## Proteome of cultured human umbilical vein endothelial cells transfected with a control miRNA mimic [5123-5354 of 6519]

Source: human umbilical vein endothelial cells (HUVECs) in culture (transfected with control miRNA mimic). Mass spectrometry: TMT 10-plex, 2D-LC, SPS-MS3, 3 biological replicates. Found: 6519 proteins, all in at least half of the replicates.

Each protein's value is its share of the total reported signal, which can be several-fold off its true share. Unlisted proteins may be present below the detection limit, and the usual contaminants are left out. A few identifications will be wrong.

PUM2 – Pumilio homolog 2; 3.9 ppm
AURKAIP1 – Small ribosomal subunit protein mS38; 3.9 ppm
SCRN3 – Secernin-3; 3.9 ppm
ATF6 – Cyclic AMP-dependent transcription factor ATF-6 alpha; 3.9 ppm
RNF2 – E3 ubiquitin-protein ligase RING2; 3.9 ppm
SMG5 – Nonsense-mediated mRNA decay factor SMG5; 3.8 ppm
RAB31 – Ras-related protein Rab-31; 3.8 ppm
GTF3C6 – General transcription factor 3C polypeptide 6; 3.8 ppm
SLIT2 – Slit homolog 2 protein; 3.8 ppm
GLE1 – mRNA export factor GLE1; 3.8 ppm
SNX14 – Sorting nexin-14; 3.8 ppm
IL32 – Interleukin-32; 3.8 ppm
CNOT2 – CCR4-NOT transcription complex subunit 2; 3.8 ppm
AGER – Advanced glycosylation end product-specific receptor; 3.8 ppm
SLC25A19 – Mitochondrial thiamine pyrophosphate carrier; 3.8 ppm
IL18 – Interleukin-18; 3.8 ppm
ATPAF1 – ATP synthase mitochondrial F1 complex assembly factor 1; 3.8 ppm
ABCA13 – ATP-binding cassette sub-family A member 13; 3.8 ppm
CHCHD6 – MICOS complex subunit MIC25; 3.8 ppm
CENPV – Centromere protein V; 3.8 ppm
CXCL1 – Growth-regulated alpha protein; 3.8 ppm
PYCR3 – Pyrroline-5-carboxylate reductase 3; 3.8 ppm
DNAH6 – Dynein axonemal heavy chain 6; 3.8 ppm
TAF10 – Transcription initiation factor TFIID subunit 10; 3.8 ppm
BIRC2 – Baculoviral IAP repeat-containing protein 2; 3.7 ppm
XPC – DNA repair protein complementing XP-C cells; 3.7 ppm
CCNH – Cyclin-H; 3.7 ppm
PTPMT1 – Phosphatidylglycerophosphatase and protein-tyrosine phosphatase 1; 3.7 ppm
SMARCA2 – SWI/SNF-related matrix-associated actin-dependent regulator of chromatin subfamily A member 2; 3.7 ppm
DAGLB – Diacylglycerol lipase-beta; 3.7 ppm
GEMIN2 – Gem-associated protein 2; 3.7 ppm
ADAMTS16 – A disintegrin and metalloproteinase with thrombospondin motifs 16; 3.7 ppm
TMEM120B – Transmembrane protein 120B; 3.7 ppm
CALCRL – Calcitonin gene-related peptide type 1 receptor; 3.7 ppm
TSC22D1 – TSC22 domain family protein 1; 3.7 ppm
ZHX2 – Zinc fingers and homeoboxes protein 2; 3.7 ppm
ANKMY2 – Ankyrin repeat and MYND domain-containing protein 2; 3.7 ppm
RASGRP3 – Ras guanyl-releasing protein 3; 3.7 ppm
LMCD1 – LIM and cysteine-rich domains protein 1; 3.7 ppm
PIGG – GPI ethanolamine phosphate transferase 2, catalytic subunit; 3.7 ppm
SERF2 – Small EDRK-rich factor 2; 3.7 ppm
NDUFB2 – NADH dehydrogenase [ubiquinone] 1 beta subcomplex subunit 2, mitochondrial; 3.7 ppm
PICK1 – PRKCA-binding protein; 3.7 ppm
EPS8 – Epidermal growth factor receptor kinase substrate 8; 3.7 ppm
SCAF1 – Splicing factor, arginine/serine-rich 19; 3.7 ppm
VPS26B – Vacuolar protein sorting-associated protein 26B; 3.7 ppm
ACE – Angiotensin-converting enzyme; 3.7 ppm
URI1 – Unconventional prefoldin RPB5 interactor 1; 3.7 ppm
TDRD3 – Tudor domain-containing protein 3; 3.7 ppm
WIPF1 – WAS/WASL-interacting protein family member 1; 3.7 ppm
PIP4P1 – Type 1 phosphatidylinositol 4,5-bisphosphate 4-phosphatase; 3.7 ppm
KIF23 – Kinesin-like protein KIF23; 3.7 ppm
VTI1B – Vesicle transport through interaction with t-SNAREs homolog 1B; 3.7 ppm
CASP10 – Caspase-10; 3.7 ppm
CNOT4 – CCR4-NOT transcription complex subunit 4; 3.6 ppm
USP34 – Ubiquitin carboxyl-terminal hydrolase 34; 3.6 ppm
HS2ST1 – Heparan sulfate 2-O-sulfotransferase 1; 3.6 ppm
EP300 – Histone acetyltransferase p300; 3.6 ppm
LRCH1 – Leucine-rich repeat and calponin homology domain-containing protein 1; 3.6 ppm
PHACTR4 – Phosphatase and actin regulator 4; 3.6 ppm
CUTC – Copper homeostasis protein cutC homolog; 3.6 ppm
ZNF830 – Zinc finger protein 830; 3.6 ppm
POLR1B – DNA-directed RNA polymerase I subunit RPA2; 3.6 ppm
BRCC3 – Lys-63-specific deubiquitinase BRCC36; 3.6 ppm
UNC13D – Protein unc-13 homolog D; 3.6 ppm
FN3K – Fructosamine-3-kinase; 3.6 ppm
PPP4R3B – Serine/threonine-protein phosphatase 4 regulatory subunit 3B; 3.6 ppm
SERINC3 – Serine incorporator 3; 3.6 ppm
ABCC3 – ATP-binding cassette sub-family C member 3; 3.6 ppm
KCTD9 – BTB/POZ domain-containing protein KCTD9; 3.6 ppm
EMC9 – ER membrane protein complex subunit 9; 3.6 ppm
FRMD5 – FERM domain-containing protein 5; 3.6 ppm
COX16 – Cytochrome c oxidase assembly protein COX16 homolog, mitochondrial; 3.5 ppm
STXBP5 – Syntaxin-binding protein 5; 3.5 ppm
AP5Z1 – AP-5 complex subunit zeta-1; 3.5 ppm
IBA57 – Iron-sulfur cluster assembly factor IBA57, mitochondrial; 3.5 ppm
ATG13 – Autophagy-related protein 13; 3.5 ppm
PRNP – Major prion protein; 3.5 ppm
SLC7A6OS – Probable RNA polymerase II nuclear localization protein SLC7A6OS; 3.5 ppm
BTBD3 – BTB/POZ domain-containing protein 3; 3.5 ppm
MLLT11 – Protein AF1q; 3.5 ppm
NOTCH2 – Neurogenic locus notch homolog protein 2; 3.5 ppm
CWC22 – Pre-mRNA-splicing factor CWC22 homolog; 3.5 ppm
SLC39A7 – Zinc transporter SLC39A7; 3.5 ppm
PEX3 – Peroxisomal biogenesis factor 3; 3.5 ppm
PUS10 – tRNA pseudouridine synthase Pus10; 3.5 ppm
RASAL2 – Ras GTPase-activating protein nGAP; 3.5 ppm
SPAST – Spastin; 3.5 ppm
INTS12 – Integrator complex subunit 12; 3.5 ppm
DNAJC30 – DnaJ homolog subfamily C member 30, mitochondrial; 3.5 ppm
GALNT4 – Polypeptide N-acetylgalactosaminyltransferase 4; 3.5 ppm
SGF29 – SAGA-associated factor 29; 3.5 ppm
TOR3A – Torsin-3A; 3.5 ppm
RIT1 – GTP-binding protein Rit1; 3.5 ppm
EYA3 – Protein phosphatase EYA3; 3.5 ppm
CLCN3 – H(+)/Cl(-) exchange transporter 3; 3.5 ppm
STARD3 – StAR-related lipid transfer protein 3; 3.5 ppm
CDK16 – Cyclin-dependent kinase 16; 3.5 ppm
PHACTR2 – Phosphatase and actin regulator 2; 3.5 ppm
RMND1 – Required for meiotic nuclear division protein 1 homolog; 3.5 ppm
CD58 – Lymphocyte function-associated antigen 3; 3.4 ppm
LTBP3 – Latent-transforming growth factor beta-binding protein 3; 3.4 ppm
GABPB1 – GA-binding protein subunit beta-1; 3.4 ppm
SLC22A1 – Solute carrier family 22 member 1; 3.4 ppm
IRF9 – Interferon regulatory factor 9; 3.4 ppm
UHRF1 – E3 ubiquitin-protein ligase UHRF1; 3.4 ppm
RAMAC – RNA guanine-N7 methyltransferase activating subunit; 3.4 ppm
EIF4EBP2 – Eukaryotic translation initiation factor 4E-binding protein 2; 3.4 ppm
SC5D – Lathosterol oxidase; 3.4 ppm
TEFM – Transcription elongation factor, mitochondrial; 3.4 ppm
YAE1 – Protein YAE1 homolog; 3.4 ppm
HAUS3 – HAUS augmin-like complex subunit 3; 3.4 ppm
ZNF330 – Zinc finger protein 330; 3.4 ppm
TSHZ1 – Teashirt homolog 1; 3.4 ppm
RBM15B – Putative RNA-binding protein 15B; 3.4 ppm
SELENOT – Thioredoxin reductase-like selenoprotein T; 3.4 ppm
POLR2F – DNA-directed RNA polymerases I, II, and III subunit RPABC2; 3.3 ppm
ACP6 – Lysophosphatidic acid phosphatase type 6; 3.3 ppm
DGCR8 – Microprocessor complex subunit DGCR8; 3.3 ppm
ARHGEF4 – Rho guanine nucleotide exchange factor 4; 3.3 ppm
SPG11 – Spatacsin; 3.3 ppm
ALG3 – Dol-P-Man:Man(5)GlcNAc(2)-PP-Dol alpha-1,3-mannosyltransferase; 3.3 ppm
PTCD1 – Pentatricopeptide repeat-containing protein 1, mitochondrial; 3.3 ppm
HAUS2 – HAUS augmin-like complex subunit 2; 3.3 ppm
COMP – Cartilage oligomeric matrix protein; 3.3 ppm
DPM3 – Dolichol-phosphate mannosyltransferase subunit 3; 3.3 ppm
BPTF – Nucleosome-remodeling factor subunit BPTF; 3.3 ppm
TLK1 – Serine/threonine-protein kinase tousled-like 1; 3.3 ppm
POLA1 – DNA polymerase alpha catalytic subunit; 3.3 ppm
C1orf52 – UPF0690 protein C1orf52; 3.3 ppm
GMFG – Glia maturation factor gamma; 3.3 ppm
RRM2 – Ribonucleoside-diphosphate reductase subunit M2; 3.3 ppm
APOBEC3C – DNA dC->dU-editing enzyme APOBEC-3C; 3.3 ppm
NIPBL – Nipped-B-like protein; 3.3 ppm
BCL9L – B-cell CLL/lymphoma 9-like protein; 3.3 ppm
GFM2 – Ribosome-releasing factor 2, mitochondrial; 3.3 ppm
CROCC – Rootletin; 3.3 ppm
CARS2 – Probable cysteine--tRNA ligase, mitochondrial; 3.3 ppm
TRAPPC9 – Trafficking protein particle complex subunit 9; 3.3 ppm
RIN1 – Ras and Rab interactor 1; 3.3 ppm
POLD2 – DNA polymerase delta subunit 2; 3.3 ppm
TNRC6A – Trinucleotide repeat-containing gene 6A protein; 3.2 ppm
NDEL1 – Nuclear distribution protein nudE-like 1; 3.2 ppm
GGA2 – ADP-ribosylation factor-binding protein GGA2; 3.2 ppm
KCTD17 – BTB/POZ domain-containing protein KCTD17; 3.2 ppm
SLMAP – Sarcolemmal membrane-associated protein; 3.2 ppm
KCNH2 – Voltage-gated inwardly rectifying potassium channel KCNH2; 3.2 ppm
RCOR1 – REST corepressor 1; 3.2 ppm
GLMP – Glycosylated lysosomal membrane protein; 3.2 ppm
DCAF5 – DDB1- and CUL4-associated factor 5; 3.2 ppm
PTGR3 – Prostaglandin reductase 3; 3.2 ppm
NEK1 – Serine/threonine-protein kinase Nek1; 3.2 ppm
RFLNB – Refilin-B; 3.2 ppm
PPP1R37 – Protein phosphatase 1 regulatory subunit 37; 3.2 ppm
ZNF669 – Zinc finger protein 669; 3.2 ppm
BLTP3B – Bridge-like lipid transfer protein family member 3B; 3.2 ppm
ZBTB8OS – Protein archease; 3.2 ppm
PLEKHF2 – Pleckstrin homology domain-containing family F member 2; 3.2 ppm
TTC3 – E3 ubiquitin-protein ligase TTC3; 3.2 ppm
RABEPK – Rab9 effector protein with kelch motifs; 3.2 ppm
CDK13 – Cyclin-dependent kinase 13; 3.2 ppm
ARHGAP12 – Rho GTPase-activating protein 12; 3.2 ppm
ABCB6 – ATP-binding cassette sub-family B member 6; 3.2 ppm
BRCA2 – Breast cancer type 2 susceptibility protein; 3.1 ppm
PPP6R2 – Serine/threonine-protein phosphatase 6 regulatory subunit 2; 3.1 ppm
C9orf72 – Guanine nucleotide exchange factor C9orf72; 3.1 ppm
NUDT18 – 8-oxo-dGDP phosphatase NUDT18; 3.1 ppm
MED14 – Mediator of RNA polymerase II transcription subunit 14; 3.1 ppm
UBAC2 – Ubiquitin-associated domain-containing protein 2; 3.1 ppm
CERCAM – Inactive glycosyltransferase 25 family member 3; 3.1 ppm
ECSIT – Evolutionarily conserved signaling intermediate in Toll pathway, mitochondrial; 3.1 ppm
TNFAIP8 – Tumor necrosis factor alpha-induced protein 8; 3.1 ppm
DNAJA4 – DnaJ homolog subfamily A member 4; 3.1 ppm
SH3BP1 – SH3 domain-binding protein 1; 3.1 ppm
SIRT3 – NAD-dependent protein deacetylase sirtuin-3, mitochondrial; 3.1 ppm
PPOX – Protoporphyrinogen oxidase; 3.1 ppm
TPST2 – Protein-tyrosine sulfotransferase 2; 3.1 ppm
LIPG – Endothelial lipase; 3.1 ppm
SMDT1 – Essential MCU regulator, mitochondrial; 3.1 ppm
DHCR24 – Delta(24)-sterol reductase; 3.1 ppm
GRPEL2 – GrpE protein homolog 2, mitochondrial; 3.1 ppm
PIP5K1C – Phosphatidylinositol 4-phosphate 5-kinase type-1 gamma; 3.1 ppm
H2AX – Histone H2AX; 3.1 ppm
SLC25A22 – Mitochondrial glutamate carrier 1; 3.1 ppm
COL3A1 – Collagen alpha-1(III) chain; 3.1 ppm
EVI5 – Ecotropic viral integration site 5 protein homolog; 3.1 ppm
WWC3 – Protein WWC3; 3.1 ppm
BOD1 – Biorientation of chromosomes in cell division protein 1; 3.1 ppm
GNL3L – Guanine nucleotide-binding protein-like 3-like protein; 3 ppm
SLC30A9 – Proton-coupled zinc antiporter SLC30A9, mitochondrial; 3 ppm
AKAP10 – A-kinase anchor protein 10, mitochondrial; 3 ppm
C8orf58 – Uncharacterized protein C8orf58; 3 ppm
SULF2 – Extracellular sulfatase Sulf-2; 3 ppm
EHHADH – Peroxisomal bifunctional enzyme; 3 ppm
CCNDBP1 – Cyclin-D1-binding protein 1; 3 ppm
WRAP53 – Telomerase Cajal body protein 1; 3 ppm
THBS3 – Thrombospondin-3; 3 ppm
DCAF1 – DDB1- and CUL4-associated factor 1; 3 ppm
DCAF8 – DDB1- and CUL4-associated factor 8; 3 ppm
INTS11 – Integrator complex subunit 11; 3 ppm
MKRN3 – E3 ubiquitin-protein ligase makorin-3; 3 ppm
ARID1B – AT-rich interactive domain-containing protein 1B; 3 ppm
TBC1D17 – TBC1 domain family member 17; 3 ppm
DOLK – Dolichol kinase; 3 ppm
EPB41L5 – Band 4.1-like protein 5; 3 ppm
SLC43A2 – Large neutral amino acids transporter small subunit 4; 3 ppm
OSTM1 – Osteopetrosis-associated transmembrane protein 1; 3 ppm
RIOK3 – Serine/threonine-protein kinase RIO3; 3 ppm
CUX1 – Homeobox protein cut-like 1; 3 ppm
TIMP3 – Metalloproteinase inhibitor 3; 2.9 ppm
FBXW9 – F-box/WD repeat-containing protein 9; 2.9 ppm
GUF1 – Translation factor GUF1, mitochondrial; 2.9 ppm
MLH1 – DNA mismatch repair protein Mlh1; 2.9 ppm
H3C1 – Histone H3.1; 2.9 ppm
HSD17B7 – 3-keto-steroid reductase/17-beta-hydroxysteroid dehydrogenase 7; 2.9 ppm
AK6 – Adenylate kinase isoenzyme 6; 2.9 ppm
SECISBP2L – Selenocysteine insertion sequence-binding protein 2-like; 2.9 ppm
CHST12 – Carbohydrate sulfotransferase 12; 2.9 ppm
ANKZF1 – tRNA endonuclease ANKZF1; 2.9 ppm
SAMD4B – Protein Smaug homolog 2; 2.9 ppm
LOX – Protein-lysine 6-oxidase; 2.9 ppm
PHF10 – PHD finger protein 10; 2.9 ppm
SNX30 – Sorting nexin-30; 2.9 ppm
HIRIP3 – HIRA-interacting protein 3; 2.9 ppm
LDAF1 – Lipid droplet assembly factor 1; 2.9 ppm
SHB – SH2 domain-containing adapter protein B; 2.9 ppm
FAM219A – Protein FAM219A; 2.9 ppm
DNTTIP1 – Deoxynucleotidyltransferase terminal-interacting protein 1; 2.9 ppm
POLR3E – DNA-directed RNA polymerase III subunit RPC5; 2.9 ppm
TFDP1 – Transcription factor Dp-1; 2.9 ppm
TMEM9B – Transmembrane protein 9B; 2.9 ppm
BAZ2B – Bromodomain adjacent to zinc finger domain protein 2B; 2.9 ppm